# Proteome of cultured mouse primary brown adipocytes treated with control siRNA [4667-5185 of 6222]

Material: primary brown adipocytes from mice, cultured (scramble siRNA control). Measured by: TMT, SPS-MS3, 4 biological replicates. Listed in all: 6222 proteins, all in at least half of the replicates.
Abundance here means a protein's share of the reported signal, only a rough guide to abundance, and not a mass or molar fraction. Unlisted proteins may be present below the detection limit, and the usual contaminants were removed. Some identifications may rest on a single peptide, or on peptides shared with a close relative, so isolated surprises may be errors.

rank,gene name,protein,abundance (ppm)
4667,Qsox1,Sulfhydryl oxidase 1,29
4668,Ppp6r2,Serine/threonine-protein phosphatase 6 regulatory subunit 2,29
4669,Cox10,"Protoheme IX farnesyltransferase, mitochondrial",29
4670,Nt5e,5'-nucleotidase,29
4671,Selenof,Selenoprotein F,29
4672,Slc5a3,Sodium/myo-inositol cotransporter,29
4673,Ythdc1,YTH domain-containing protein 1,29
4674,Lyrm1,LYR motif-containing protein 1,29
4675,Ptma,Prothymosin alpha,29
4676,Lmod1,Leiomodin-1,29
4677,Adck2,Uncharacterized aarF domain-containing protein kinase 2,29
4678,Alg9,"Alpha-1,2-mannosyltransferase ALG9",29
4679,Npm3,Nucleoplasmin-3,29
4680,Tmem129,E3 ubiquitin-protein ligase TM129,29
4681,Klhl9,Kelch-like protein 9,29
4682,Tyk2,Non-receptor tyrosine-protein kinase TYK2,29
4683,Arfip1,Arfaptin-1,29
4684,Lyrm2,LYR motif-containing protein 2,28
4685,Mrps21,Small ribosomal subunit protein bS21m,28
4686,Cmtm6,CKLF-like MARVEL transmembrane domain-containing protein 6,28
4687,C1galt1c1,C1GALT1-specific chaperone 1,28
4688,Rai14,Ankycorbin,28
4689,Psmd10,26S proteasome non-ATPase regulatory subunit 10,28
4690,Mgat4b,"Alpha-1,3-mannosyl-glycoprotein 4-beta-N-acetylglucosaminyltransferase B",28
4691,Knop1,Lysine-rich nucleolar protein 1,28
4692,Asf1a,Histone chaperone ASF1A,28
4693,Rpp14,Ribonuclease P protein subunit p14,28
4694,Mrpl23,Large ribosomal subunit protein uL23m,28
4695,Tmed8,Protein TMED8,28
4696,Mtcl2,Microtubule cross-linking factor 2,28
4697,Lrrc39,Leucine-rich repeat-containing protein 39,28
4698,Inpp4a,Inositol polyphosphate-4-phosphatase type I A,28
4699,Wasl,Actin nucleation-promoting factor WASL,28
4700,Commd4,COMM domain-containing protein 4,28
4701,Alkbh5,RNA demethylase ALKBH5,28
4702,Ifih1,Interferon-induced helicase C domain-containing protein 1,28
4703,Gosr2,Golgi SNAP receptor complex member 2,28
4704,Srp9,Signal recognition particle 9 kDa protein,28
4705,Tyw3,tRNA wybutosine-synthesizing protein 3 homolog,28
4706,Slc25a36,Solute carrier family 25 member 36,28
4707,Cryab,Alpha-crystallin B chain,28
4708,Suds3,Sin3 histone deacetylase corepressor complex component SDS3,28
4709,Plekho2,Pleckstrin homology domain-containing family O member 2,28
4710,Gabpa,GA-binding protein alpha chain,28
4711,Ankrd50,Ankyrin repeat domain 50,28
4712,Uxs1,UDP-glucuronic acid decarboxylase 1,28
4713,Polr1c,DNA-directed RNA polymerases I and III subunit RPAC1,28
4714,Ncapd2,Condensin complex subunit 1,28
4715,Mettl16,RNA N(6)-adenosine-methyltransferase METTL16,28
4716,Dnajc9,DnaJ homolog subfamily C member 9,28
4717,Kct2,Keratinocyte-associated transmembrane protein 2,28
4718,Ppil3,Peptidyl-prolyl cis-trans isomerase-like 3,28
4719,Prnp,Major prion protein,28
4720,Mtatp8,ATP synthase F(0) complex subunit 8,28
4721,Atp5f1e,"ATP synthase F(1) complex subunit epsilon, mitochondrial",28
4722,Axin1,Axin-1,28
4723,Dnajc25,DnaJ homolog subfamily C member 25,28
4724,Coq10a,Coenzyme Q10A,28
4725,Nudcd2,NudC domain-containing protein 2,28
4726,Gtpbp6,Putative GTP-binding protein 6,28
4727,Ttyh2,Protein tweety homolog 2,28
4728,Wscd1,Sialate:O-sulfotransferase 1,28
4729,Narf,Nuclear prelamin A recognition factor,27
4730,Raf1,RAF proto-oncogene serine/threonine-protein kinase,27
4731,Ubac2,Ubiquitin-associated domain-containing protein 2,27
4732,Tsc1,Hamartin,27
4733,Peg10,Retrotransposon-derived protein PEG10,27
4734,Bak1,Bcl-2 homologous antagonist/killer,27
4735,Lyrm7,Complex III assembly factor LYRM7,27
4736,Grwd1,Glutamate-rich WD repeat-containing protein 1,27
4737,Lsm8,U6 snRNA-associated Sm-like protein LSm8,27
4738,Nmnat3,Nicotinamide/nicotinic acid mononucleotide adenylyltransferase 3,27
4739,Pigh,Phosphatidylinositol N-acetylglucosaminyltransferase subunit H,27
4740,Tab1,TGF-beta-activated kinase 1 and MAP3K7-binding protein 1,27
4741,Raet1d,Retinoic acid early-inducible protein 1-delta,27
4742,Tap2,Antigen peptide transporter 2,27
4743,Far1,Fatty acyl-CoA reductase 1,27
4744,Nprl2,GATOR1 complex protein NPRL2,27
4745,Sphk2,Sphingosine kinase 2,27
4746,Dpagt1,UDP-N-acetylglucosamine--dolichyl-phosphate N-acetylglucosaminephosphotransferase,27
4747,Zfp512b,Zinc finger protein 512B,27
4748,Timm22,Mitochondrial import inner membrane translocase subunit Tim22,27
4749,Pcolce,Procollagen C-endopeptidase enhancer 1,27
4750,Clcn7,H(+)/Cl(-) exchange transporter 7,27
4751,Cmtm7,CKLF-like MARVEL transmembrane domain-containing protein 7,27
4752,Polr2c,DNA-directed RNA polymerase II subunit RPB3,27
4753,Rarres2,Retinoic acid receptor responder protein 2,27
4754,Pwp2,Periodic tryptophan protein 2 homolog,27
4755,Cops8,COP9 signalosome complex subunit 8,27
4756,Smap2,Stromal membrane-associated protein 2,27
4757,Igf2,Insulin-like growth factor 2,27
4758,Ntaq1,Protein N-terminal glutamine amidohydrolase,27
4759,Utp4,U3 small nucleolar RNA-associated protein 4 homolog,27
4760,Nubp2,Cytosolic Fe-S cluster assembly factor NUBP2,27
4761,Mtarc1,Mitochondrial amidoxime-reducing component 1,27
4762,Ttf2,Transcription termination factor 2,27
4763,Atp2c1,Calcium-transporting ATPase type 2C member 1,27
4764,Taf10,Transcription initiation factor TFIID subunit 10,27
4765,Abhd18,Protein ABHD18,27
4766,Gnl2,Nucleolar GTP-binding protein 2,27
4767,Spns1,Protein spinster homolog 1,27
4768,Rfx1,MHC class II regulatory factor RFX1,27
4769,Atf6,Cyclic AMP-dependent transcription factor ATF-6 alpha,27
4770,Sec61a2,Protein transport protein Sec61 subunit alpha isoform 2,27
4771,Arl3,ADP-ribosylation factor-like protein 3,27
4772,Eif4e3,Eukaryotic translation initiation factor 4E type 3,27
4773,Dcaf13,DDB1- and CUL4-associated factor 13,27
4774,Avl9,Late secretory pathway protein AVL9 homolog,26
4775,Slc35f6,Solute carrier family 35 member F6,26
4776,Tpst2,Protein-tyrosine sulfotransferase 2,26
4777,Ttc4,Tetratricopeptide repeat protein 4,26
4778,Wdr74,WD repeat-containing protein 74,26
4779,Recql,ATP-dependent DNA helicase Q1,26
4780,Cfap298,Cilia- and flagella-associated protein 298,26
4781,Cops7a,COP9 signalosome complex subunit 7a,26
4782,Rpl22l1,Ribosomal protein eL22-like 1,26
4783,Arhgap17,Rho GTPase-activating protein 17,26
4784,Mtnd1,NADH-ubiquinone oxidoreductase chain 1,26
4785,Rnf31,E3 ubiquitin-protein ligase RNF31,26
4786,Pip4k2a,Phosphatidylinositol 5-phosphate 4-kinase type-2 alpha,26
4787,Lsm7,U6 snRNA-associated Sm-like protein LSm7,26
4788,Sgpp1,Sphingosine-1-phosphate phosphatase 1,26
4789,Prkg1,cGMP-dependent protein kinase 1,26
4790,Wdr13,WD repeat-containing protein 13,26
4791,Fam110c,Protein FAM110C,26
4792,Mphosph6,M-phase phosphoprotein 6,26
4793,Abcg2,Broad substrate specificity ATP-binding cassette transporter ABCG2,26
4794,Q9D937,Uncharacterized protein C11orf98 homolog,26
4795,Kdm4c,Lysine-specific demethylase 4C,26
4796,Thbs4,Thrombospondin-4,26
4797,Abhd4,(Lyso)-N-acylphosphatidylethanolamine lipase,26
4798,Fam241a,Uncharacterized protein FAM241A,26
4799,Lrrk2,Leucine-rich repeat serine/threonine-protein kinase 2,26
4800,Golga1,Golgin subfamily A member 1,26
4801,Frmd8,FERM domain-containing protein 8,26
4802,Rps29,Small ribosomal subunit protein uS14,26
4803,Dxo,Decapping and exoribonuclease protein,26
4804,Glmp,Glycosylated lysosomal membrane protein,26
4805,Rmnd1,Required for meiotic nuclear division protein 1 homolog,26
4806,Tmem230,Transmembrane protein 230,26
4807,Rgp1,RAB6A-GEF complex partner protein 2,26
4808,Nfic,Nuclear factor 1 C-type,26
4809,Crtc2,CREB-regulated transcription coactivator 2,26
4810,Cd109,CD109 antigen,26
4811,Tmed1,Transmembrane emp24 domain-containing protein 1,26
4812,Cyp4f13,Cytochrome P450 CYP4F13,26
4813,Dennd4a,DENN/MADD domain-containing 4A,26
4814,Mindy2,Ubiquitin carboxyl-terminal hydrolase MINDY-2,26
4815,Commd7,COMM domain-containing protein 7,26
4816,Stk25,Serine/threonine-protein kinase 25,26
4817,Hemk2,Methyltransferase HEMK2,26
4818,Gid8,Glucose-induced degradation protein 8 homolog,26
4819,Npnt,Nephronectin,26
4820,Ankrd52,Serine/threonine-protein phosphatase 6 regulatory ankyrin repeat subunit C,26
4821,Shpk,Sedoheptulokinase,26
4822,Man2b2,Epididymis-specific alpha-mannosidase,26
4823,Mgmt,Methylated-DNA--protein-cysteine methyltransferase,26
4824,Ric1,Guanine nucleotide exchange factor subunit RIC1,26
4825,Pdf,"Peptide deformylase, mitochondrial",26
4826,Atp6v1g1,V-type proton ATPase subunit G 1,26
4827,Iqcb1,IQ calmodulin-binding motif-containing protein 1,25
4828,Vegfa,"Vascular endothelial growth factor A, long form",25
4829,Fbxo6,F-box only protein 6,25
4830,Lpgat1,Acyl-CoA:lysophosphatidylglycerol acyltransferase 1,25
4831,Lmf2,Lipase maturation factor 2,25
4832,Rab5a,Ras-related protein Rab-5A,25
4833,Lyset,Lysosomal enzyme trafficking factor,25
4834,Cpeb3,Cytoplasmic polyadenylation element-binding protein 3,25
4835,Reps1,RalBP1-associated Eps domain-containing protein 1,25
4836,Mrps14,Small ribosomal subunit protein uS14m,25
4837,Chmp5,Charged multivesicular body protein 5,25
4838,Camsap1,Calmodulin-regulated spectrin-associated protein 1,25
4839,Clstn3,Calsyntenin-3,25
4840,Ttc19,"Tetratricopeptide repeat protein 19, mitochondrial",25
4841,Tra2b,Transformer-2 protein homolog beta,25
4842,Lox,Protein-lysine 6-oxidase,25
4843,C3,Complement C3,25
4844,Ppp1r37,Protein phosphatase 1 regulatory subunit 37,25
4845,Q80WR5,UPF0688 protein C1orf174 homolog,25
4846,Srsf2,Serine/arginine-rich splicing factor 2,25
4847,Cmss1,Protein CMSS1,25
4848,Clec2d,C-type lectin domain family 2 member D,25
4849,Serinc3,Serine incorporator 3,25
4850,Mettl15,12S rRNA N(4)-cytidine methyltransferase METTL15,25
4851,Dap,Death-associated protein 1,25
4852,Parp10,Protein mono-ADP-ribosyltransferase PARP10,25
4853,Med8,Mediator of RNA polymerase II transcription subunit 8,25
4854,Smad4,Mothers against decapentaplegic homolog 4,25
4855,Cnih4,Protein cornichon homolog 4,25
4856,Pan3,PAN2-PAN3 deadenylation complex subunit Pan3,25
4857,Pptc7,Protein phosphatase PTC7 homolog,25
4858,Morf4l1,Mortality factor 4-like protein 1,25
4859,Rabif,Guanine nucleotide exchange factor MSS4,25
4860,Phldb2,Pleckstrin homology-like domain family B member 2,25
4861,Gabarapl2,Gamma-aminobutyric acid receptor-associated protein-like 2,25
4862,Hlcs,Biotin--protein ligase,25
4863,Rab3ip,Rab-3A-interacting protein,25
4864,Gtf2e2,General transcription factor IIE subunit 2,25
4865,Vps4a,Vacuolar protein sorting-associated protein 4A,25
4866,Cetn3,Centrin-3,25
4867,Utp18,U3 small nucleolar RNA-associated protein 18 homolog,25
4868,Cpd,Carboxypeptidase D,25
4869,Khk,Ketohexokinase,25
4870,Scaf1,"Splicing factor, arginine/serine-rich 19",25
4871,Farp2,"FERM, ARHGEF and pleckstrin domain-containing protein 2",25
4872,C2cd2,C2 domain-containing protein 2,25
4873,Uck2,Uridine-cytidine kinase 2,25
4874,Hddc2,5'-deoxynucleotidase HDDC2,25
4875,0610012G03Rik,RIKEN cDNA 0610012G03 gene,25
4876,Slc20a2,Sodium-dependent phosphate transporter 2,25
4877,Ncbp2,Nuclear cap-binding protein subunit 2,25
4878,Hint3,Adenosine 5'-monophosphoramidase HINT3,25
4879,Loxl3,Lysyl oxidase homolog 3,25
4880,Fibp,Acidic fibroblast growth factor intracellular-binding protein,24
4881,Arhgap29,Rho GTPase-activating protein 29,24
4882,Glrx2,"Glutaredoxin-2, mitochondrial",24
4883,Aff4,AF4/FMR2 family member 4,24
4884,Stx8,Syntaxin-8,24
4885,Nhlrc3,NHL repeat-containing protein 3,24
4886,Homer1,Homer protein homolog 1,24
4887,Gsdmd,Gasdermin-D,24
4888,Fdft1,Squalene synthase,24
4889,Scaf11,SR-related CTD-associated factor 11,24
4890,Rrp8,Ribosomal RNA-processing protein 8,24
4891,Rrp15,RRP15-like protein,24
4892,Rpp30,Ribonuclease P protein subunit p30,24
4893,Wdsub1,"WD repeat, SAM and U-box domain-containing protein 1",24
4894,Rwdd4,RWD domain-containing protein 4,24
4895,Akap7,A-kinase anchor protein 7 isoform gamma,24
4896,Igfbp7,Insulin-like growth factor-binding protein 7,24
4897,Sema4b,Semaphorin-4B,24
4898,Filip1,Filamin-A-interacting protein 1,24
4899,Strip2,Striatin-interacting proteins 2,24
4900,Rbm19,Probable RNA-binding protein 19,24
4901,Hist2h2aa1,Histone H2A type 2-A,24
4902,Tmem9b,Transmembrane protein 9B,24
4903,Dmac2,Distal membrane-arm assembly complex protein 2,24
4904,Mindy1,Ubiquitin carboxyl-terminal hydrolase MINDY-1,24
4905,Rbfox2,RNA binding protein fox-1 homolog 2,24
4906,Lsm1,U6 snRNA-associated Sm-like protein LSm1,24
4907,Chtop,Chromatin target of PRMT1 protein,24
4908,Rxra,Retinoic acid receptor RXR-alpha,24
4909,Cdh2,Cadherin-2,24
4910,Adipor1,Adiponectin receptor protein 1,24
4911,Plau,Urokinase-type plasminogen activator,24
4912,Nbr1,Next to BRCA1 gene 1 protein,24
4913,Kbtbd2,Kelch repeat and BTB domain-containing protein 2,24
4914,Gnpda2,Glucosamine-6-phosphate deaminase 2,24
4915,Nme3,Nucleoside diphosphate kinase 3,24
4916,Iba57,"Iron-sulfur cluster assembly factor IBA57, mitochondrial",24
4917,Mcrip1,Mapk-regulated corepressor-interacting protein 1,24
4918,Aaas,Aladin,24
4919,Ppil4,Peptidyl-prolyl cis-trans isomerase-like 4,24
4920,Mocos,Molybdenum cofactor sulfurase,24
4921,Tmem87b,Transmembrane protein 87B,24
4922,Med6,Mediator of RNA polymerase II transcription subunit 6,24
4923,Gabarapl1,Gamma-aminobutyric acid receptor-associated protein-like 1,24
4924,Gtf2a2,Transcription initiation factor IIA subunit 2,24
4925,Fbxl18,F-box and leucine-rich repeat protein 18,24
4926,Slc44a2,Choline transporter-like protein 2,24
4927,Ppip5k2,Inositol hexakisphosphate and diphosphoinositol-pentakisphosphate kinase 2,24
4928,Ypel5,Protein yippee-like 5,24
4929,Cnp,"2',3'-cyclic-nucleotide 3'-phosphodiesterase",24
4930,Sys1,Protein SYS1 homolog,24
4931,Rpap1,RNA polymerase II-associated protein 1,24
4932,Clec16a,Protein CLEC16A,24
4933,Ndst1,Bifunctional heparan sulfate N-deacetylase/N-sulfotransferase 1,24
4934,Efnb1,Ephrin-B1,24
4935,Golph3l,Golgi phosphoprotein 3-like,24
4936,Rnf113a2,Ring finger protein 113A2,24
4937,Sumf1,Formylglycine-generating enzyme,24
4938,Exosc1,Exosome complex component CSL4,23
4939,Pdrg1,p53 and DNA damage-regulated protein 1,23
4940,Acvr1c,Activin receptor type-1C,23
4941,Dlgap4,Disks large-associated protein 4,23
4942,Tmem53,Transmembrane protein 53,23
4943,Cracdl,Capping protein-inhibiting regulator of actin-like,23
4944,Dusp9,Dual specificity protein phosphatase,23
4945,Smim26,"Gene model 561, (NCBI)",23
4946,Cystm1,Cysteine-rich and transmembrane domain-containing protein 1,23
4947,Leng8,Leukocyte receptor cluster member 8 homolog,23
4948,Maz,Myc-associated zinc finger protein,23
4949,Steap3,Metalloreductase STEAP3,23
4950,Sharpin,Sharpin,23
4951,Rwdd2b,RWD domain-containing protein 2B,23
4952,Caskin2,Caskin-2,23
4953,Vps37b,Vacuolar protein sorting-associated protein 37B,23
4954,Bscl2,Seipin,23
4955,Ginm1,Glycoprotein integral membrane protein 1,23
4956,Rbm6,RNA-binding motif protein 6,23
4957,Lin7c,Protein lin-7 homolog C,23
4958,Gtpbp10,GTP-binding protein 10,23
4959,Rad1,Cell cycle checkpoint protein RAD1,23
4960,Acot6,Acyl-coenzyme A thioesterase 6,23
4961,Qtrt2,Queuine tRNA-ribosyltransferase accessory subunit 2,23
4962,Stk10,Serine/threonine-protein kinase 10,23
4963,Tsku,Tsukushi,23
4964,Wac,WW domain-containing adapter protein with coiled-coil,23
4965,Sp3,Transcription factor Sp3,23
4966,Slc35b2,Adenosine 3'-phospho 5'-phosphosulfate transporter 1,23
4967,Mrpl18,Large ribosomal subunit protein uL18m,23
4968,Trappc10,Trafficking protein particle complex subunit 10,23
4969,Mepce,7SK snRNA methylphosphate capping enzyme,23
4970,Snx15,Sorting nexin-15,23
4971,Uprt,Uracil phosphoribosyltransferase homolog,23
4972,Wdr18,WD repeat-containing protein 18,23
4973,Egfr,Epidermal growth factor receptor,23
4974,Eif1ad,Probable RNA-binding protein EIF1AD,23
4975,Nxt1,NTF2-related export protein 1,23
4976,Dcaf11,DDB1- and CUL4-associated factor 11,23
4977,Abca7,ATP-binding cassette sub-family A member 7,23
4978,Slc66a3,Solute carrier family 66 member 3,23
4979,Nanp,N-acylneuraminate-9-phosphatase,23
4980,Taf2,Transcription initiation factor TFIID subunit 2,22
4981,Fgfr1op2,FGFR1 oncogene partner 2 homolog,22
4982,Naa20,N-alpha-acetyltransferase 20,22
4983,Cwc25,Pre-mRNA-splicing factor CWC25 homolog,22
4984,Szrd1,SUZ RNA-binding domain-containing,22
4985,Rbms1,"RNA-binding motif, single-stranded-interacting protein 1",22
4986,Gk5,Glycerol kinase 5,22
4987,Slc25a28,Mitoferrin-2,22
4988,Zfand2b,AN1-type zinc finger protein 2B,22
4989,Bloc1s6,Biogenesis of lysosome-related organelles complex 1 subunit 6,22
4990,Hgfac,Hepatocyte growth factor activator serine protease,22
4991,Mgat1,"Alpha-1,3-mannosyl-glycoprotein 2-beta-N-acetylglucosaminyltransferase",22
4992,Vma22,Vacuolar ATPase assembly protein VMA22,22
4993,Upf3b,UPF3 regulator of nonsense transcripts homolog B (yeast),22
4994,Fau,Ubiquitin-like FUBI-ribosomal protein eS30 fusion protein,22
4995,Ints2,Integrator complex subunit 2,22
4996,Vps28,Vacuolar protein sorting-associated protein 28 homolog,22
4997,Srd5a3,Polyprenal reductase,22
4998,Atp6ap2,Renin receptor,22
4999,Aven,Cell death regulator Aven,22
5000,Larp1b,"La ribonucleoprotein domain family, member 1B",22
5001,Cers2,Ceramide synthase 2,22
5002,Blzf1,Golgin-45,22
5003,Arhgef40,Rho guanine nucleotide exchange factor 40,22
5004,Serpinb9e,NK26,22
5005,Traf6,TNF receptor-associated factor 6,22
5006,Tfe3,Transcription factor E3,22
5007,Lgmn,Legumain,22
5008,Trir,Telomerase RNA component interacting RNase,22
5009,Atp11b,Phospholipid-transporting ATPase IF,22
5010,Surf2,Surfeit locus protein 2,22
5011,Loxl1,Lysyl oxidase homolog 1,22
5012,Rnaseh2b,Ribonuclease H2 subunit B,22
5013,Eif4ebp1,Eukaryotic translation initiation factor 4E-binding protein 1,22
5014,Znf706,Zinc finger protein 706,22
5015,Gng2,Guanine nucleotide-binding protein G(I)/G(S)/G(O) subunit gamma-2,22
5016,Bacc1,BPTF-associated chromatin complex component 1,22
5017,Map3k4,Mitogen-activated protein kinase kinase kinase 4,22
5018,Slc7a6os,Probable RNA polymerase II nuclear localization protein SLC7A6OS,22
5019,Utp15,U3 small nucleolar RNA-associated protein 15 homolog,22
5020,Atf2,Cyclic AMP-dependent transcription factor ATF-2,22
5021,Wtap,Pre-mRNA-splicing regulator WTAP,22
5022,Txn2,"Thioredoxin, mitochondrial",22
5023,Dnajb9,DnaJ homolog subfamily B member 9,22
5024,Agt,Angiotensinogen,22
5025,Phc3,Polyhomeotic-like protein 3,22
5026,Rnpepl1,Aminopeptidase RNPEPL1,22
5027,2700097O09Rik,RIKEN cDNA 2700097O09 gene,22
5028,Cfap36,Cilia- and flagella-associated protein 36,22
5029,Dnmt3a,DNA (cytosine-5)-methyltransferase 3A,22
5030,Wls,Protein wntless homolog,21
5031,Col24a1,Collagen alpha-1(XXIV) chain,21
5032,Nrac,Nutritionally-regulated adipose and cardiac-enriched protein,21
5033,Igsf8,Immunoglobulin superfamily member 8,21
5034,Peg3,Paternally-expressed gene 3 protein,21
5035,Tom1,Target of Myb1 membrane trafficking protein,21
5036,Rfc1,Replication factor C subunit 1,21
5037,Abt1,Activator of basal transcription 1,21
5038,Stxbp1,Syntaxin-binding protein 1,21
5039,Slc15a4,Solute carrier family 15 member 4,21
5040,Ndufaf6,"NADH dehydrogenase (ubiquinone) complex I, assembly factor 6",21
5041,Prmt6,Protein arginine N-methyltransferase 6,21
5042,Camlg,Guided entry of tail-anchored proteins factor CAMLG,21
5043,Rcor2,REST corepressor 2,21
5044,Cryl1,Lambda-crystallin homolog,21
5045,Tubg1,Tubulin gamma-1 chain,21
5046,Dock9,Dedicator of cytokinesis protein 9,21
5047,Rab13,Ras-related protein Rab-13,21
5048,Ap3m2,AP-3 complex subunit mu-2,21
5049,Zmat2,Zinc finger matrin-type protein 2,21
5050,Zcchc17,Zinc finger CCHC domain-containing protein 17,21
5051,Uqcc5,Ubiquinol-cytochrome c reductase complex assembly factor 5,21
5052,Rusf1,cDNA sequence BC017158,21
5053,Kat6a,Histone acetyltransferase KAT6A,21
5054,Ppp1r12b,Protein phosphatase 1 regulatory subunit 12B,21
5055,Fuca1,Tissue alpha-L-fucosidase,21
5056,Elof1,Transcription elongation factor 1 homolog,21
5057,Zhx2,Zinc fingers and homeoboxes protein 2,21
5058,Nsd1,"Histone-lysine N-methyltransferase, H3 lysine-36 specific",21
5059,Mier1,Mesoderm induction early response protein 1,21
5060,Malsu1,Mitochondrial assembly of ribosomal large subunit protein 1,21
5061,Cic,Protein capicua homolog,21
5062,Qrich1,Transcriptional regulator QRICH1,21
5063,Mif,Macrophage migration inhibitory factor,21
5064,Klhl5,Kelch-like 5,21
5065,Eif2ak4,eIF-2-alpha kinase GCN2,21
5066,Btd,Biotinidase,21
5067,Rpf1,Ribosome production factor 1,21
5068,Mgrn1,E3 ubiquitin-protein ligase MGRN1,21
5069,Vhl,von Hippel-Lindau disease tumor suppressor,21
5070,Ptp4a1,Protein tyrosine phosphatase type IVA 1,21
5071,Accs,1-aminocyclopropane-1-carboxylate synthase-like protein 1,21
5072,Aph1a,Gamma-secretase subunit APH-1A,21
5073,Dhrs13,Dehydrogenase/reductase SDR family member 13,21
5074,Prelid3b,PRELI domain containing protein 3B,21
5075,D8Ertd738e,Leydig cell tumor 10 kDa protein homolog,21
5076,Nob1,RNA-binding protein NOB1,21
5077,Arfip2,Arfaptin-2,21
5078,Mib2,E3 ubiquitin-protein ligase MIB2,21
5079,Tasor,Protein TASOR,21
5080,Ncdn,Neurochondrin,21
5081,Tgfbi,Transforming growth factor-beta-induced protein ig-h3,21
5082,Pxmp4,Peroxisomal membrane protein 4,21
5083,mt-Nd2,NADH-ubiquinone oxidoreductase chain 2,20
5084,Klb,Beta-klotho,20
5085,Kat8,Histone acetyltransferase KAT8,20
5086,Nudt4,Diphosphoinositol polyphosphate phosphohydrolase 2,20
5087,Dnajb14,DnaJ homolog subfamily B member 14,20
5088,Fam8a1,"Family with sequence similarity 8, member A1",20
5089,Nat9,Alpha/beta-tubulin-N-acetyltransferase 9,20
5090,Ppp1r2,Protein phosphatase inhibitor 2,20
5091,Snrpd1,Small nuclear ribonucleoprotein Sm D1,20
5092,Gprc5b,G-protein coupled receptor family C group 5 member B,20
5093,Tbc1d22b,"TBC1 domain family, member 22B",20
5094,Yrdc,Threonylcarbamoyl-AMP synthase,20
5095,Mettl27,Methyltransferase-like 27,20
5096,Cdkn2aipnl,CDKN2AIP N-terminal-like protein,20
5097,Fblim1,Filamin-binding LIM protein 1,20
5098,Orc4,Origin recognition complex subunit 4,20
5099,Tbpl2,TATA box-binding protein-like 2,20
5100,Dus2,tRNA-dihydrouridine(20) synthase [NAD(P)+]-like,20
5101,Plpp3,Phospholipid phosphatase 3,20
5102,Tanc1,Protein TANC1,20
5103,Ctsc,Dipeptidyl peptidase 1,20
5104,Crbn,Protein cereblon,20
5105,Snrpg,Small nuclear ribonucleoprotein G,20
5106,Kdsr,3-ketodihydrosphingosine reductase,20
5107,Ostm1,Osteopetrosis-associated transmembrane protein 1,20
5108,Prmt3,Protein arginine N-methyltransferase 3,20
5109,Them6,Protein THEM6,20
5110,Ap4m1,AP-4 complex subunit mu-1,20
5111,Sfswap,"Splicing factor, suppressor of white-apricot homolog",20
5112,Paip2,Polyadenylate-binding protein-interacting protein 2,20
5113,Dr1,Protein Dr1,20
5114,Isg15,Ubiquitin-like protein ISG15,20
5115,Mtss1,Protein MTSS 1,20
5116,Arhgdib,Rho GDP-dissociation inhibitor 2,20
5117,Gspt2,Eukaryotic peptide chain release factor GTP-binding subunit ERF3B,20
5118,Trim12c,Tripartite motif-containing 12C,20
5119,Mark3,MAP/microtubule affinity-regulating kinase 3,20
5120,Wdr20,WD repeat-containing protein 20,20
5121,Kdelr3,ER lumen protein-retaining receptor 3,20
5122,Emc6,ER membrane protein complex subunit 6,20
5123,Ube2w,Ubiquitin-conjugating enzyme E2 W,20
5124,Cacfd1,Calcium channel flower homolog,20
5125,Slc6a6,Sodium- and chloride-dependent taurine transporter,20
5126,Vps26c,Vacuolar protein sorting-associated protein 26C,20
5127,Radil,Ras-associating and dilute domain-containing protein,20
5128,Tax1bp1,Tax1-binding protein 1 homolog,20
5129,Utp3,Something about silencing protein 10,19
5130,Gstt2,Glutathione S-transferase theta-2,19
5131,Galnt12,Polypeptide N-acetylgalactosaminyltransferase 12,19
5132,Ufc1,Ubiquitin-fold modifier-conjugating enzyme 1,19
5133,Tns3,Tensin-3,19
5134,Bloc1s5,Biogenesis of lysosome-related organelles complex 1 subunit 5,19
5135,Fbh1,F-box DNA helicase 1,19
5136,Sec61b,Protein transport protein Sec61 subunit beta,19
5137,Pld2,Phospholipase D2,19
5138,Pdss2,All trans-polyprenyl-diphosphate synthase PDSS2,19
5139,Cbx8,Chromobox protein homolog 8,19
5140,Dnmbp,Dynamin-binding protein,19
5141,Med14,Mediator of RNA polymerase II transcription subunit 14,19
5142,Ints12,Integrator complex subunit 12,19
5143,Mcm4,DNA replication licensing factor MCM4,19
5144,F8a1,40-kDa huntingtin-associated protein,19
5145,Fra10ac1,Protein FRA10AC1 homolog,19
5146,Rcc1l,RCC1-like G exchanging factor-like protein,19
5147,Fsaf1,40S small subunit processome assembly factor 1,19
5148,Nop53,Ribosome biogenesis protein NOP53,19
5149,Ncoa1,Nuclear receptor coactivator 1,19
5150,Nedd1,Protein NEDD1,19
5151,Amotl1,Angiomotin-like protein 1,19
5152,Tpcn1,Two pore calcium channel protein 1,19
5153,Samd4a,Protein Smaug homolog 1,19
5154,Dguok,"Deoxyguanosine kinase, mitochondrial",19
5155,Mbd1,Methyl-CpG-binding domain protein 1,19
5156,Slc31a1,High affinity copper uptake protein 1,19
5157,Ece1,Endothelin-converting enzyme 1,19
5158,Ppdpf,Pancreatic progenitor cell differentiation and proliferation factor,19
5159,Stx6,Syntaxin-6,19
5160,Tor2a,Torsin-2A,19
5161,Slc25a40,Mitochondrial glutathione transporter SLC25A40,19
5162,Q8BGC1,UPF0489 protein C5orf22 homolog,19
5163,Secisbp2,Selenocysteine insertion sequence-binding protein 2,19
5164,Polr1g,DNA-directed RNA polymerase I subunit RPA34,19
5165,Imp4,U3 small nucleolar ribonucleoprotein protein IMP4,19
5166,Mpc1,Mitochondrial pyruvate carrier 1,19
5167,Pawr,PRKC apoptosis WT1 regulator protein,19
5168,Fbxo45,F-box/SPRY domain-containing protein 1,19
5169,Ksr1,Kinase suppressor of Ras 1,19
5170,Lama2,Laminin subunit alpha-2,19
5171,Akt1,RAC-alpha serine/threonine-protein kinase,19
5172,Ddx51,ATP-dependent RNA helicase DDX51,19
5173,Stx2,Syntaxin-2,19
5174,Dda1,DET1- and DDB1-associated protein 1,19
5175,Emg1,Ribosomal RNA small subunit methyltransferase NEP1,19
5176,Adamts4,A disintegrin and metalloproteinase with thrombospondin motifs 4,19
5177,Zdhhc6,Palmitoyltransferase ZDHHC6,19
5178,Rsrc2,Arginine/serine-rich coiled-coil protein 2,19
5179,Dgkh,Diacylglycerol kinase,19
5180,Cdo1,Cysteine dioxygenase type 1,19
5181,Commd6,COMM domain-containing protein 6,19
5182,Trim68,E3 ubiquitin-protein ligase TRIM68,19
5183,Alkbh6,Probable RNA/DNA demethylase ALKBH6,19
5184,Gnb5,Guanine nucleotide-binding protein subunit beta-5,19
5185,Klhdc2,Kelch domain-containing protein 2,19